Title: popdc1 (Popeye domain-containing protein 1) in Danio rerio [Q5PQZ7]

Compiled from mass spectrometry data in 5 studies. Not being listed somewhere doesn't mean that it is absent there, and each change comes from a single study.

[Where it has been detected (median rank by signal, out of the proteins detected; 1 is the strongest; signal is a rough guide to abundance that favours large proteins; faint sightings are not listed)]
  ventricle; no. 310 of 5000 (1 study)
  atrium; no. 350 of 5300 (1 study)
  heart atrium; no. 200 of 830 (1 study)
  heart ventricle; no. 210 of 440 (1 study)
  heart; no. 550 of 1200 (1 study)
  larval trunk; no. 2100 of 5700 (1 study)

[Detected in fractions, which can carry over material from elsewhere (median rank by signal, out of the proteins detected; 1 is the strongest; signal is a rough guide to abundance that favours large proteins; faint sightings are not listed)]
  heart ventricle, half-decellularized extracellular matrix; no. 100 of 370 (1 study)

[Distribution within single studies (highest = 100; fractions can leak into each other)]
  fractions of heart ventricle: decellularized extracellular matrix 100, half-decellularized extracellular matrix 88, whole 41

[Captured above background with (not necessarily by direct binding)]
  fully decellularized vs native whole ventricles [ventricles of adult zebrafish hearts]: 2.4-fold (n=3)
  half-decellularized vs native whole ventricles [ventricles of adult zebrafish hearts]: 2.2-fold (n=3)